## NDUFAF7 (Protein arginine methyltransferase NDUFAF7) in Gallus gallus [F1NUY0]

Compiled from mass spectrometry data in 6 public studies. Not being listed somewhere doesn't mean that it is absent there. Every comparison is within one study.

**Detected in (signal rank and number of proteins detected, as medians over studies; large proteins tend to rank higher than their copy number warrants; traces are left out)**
liver — rank 1200 of 5300 (1 study)
DT40 cells — rank 2500 of 5100 (2 studies, 2100 to 2800)
midbrain — rank 3300 of 5800 (1 study)
chondrogenic micromass culture — rank 3900 of 5900 (1 study)

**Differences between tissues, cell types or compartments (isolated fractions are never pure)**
migrasomes (trypsin) vs cell body [Gallus gallus embryo cells]: 1.5-fold higher (n=2)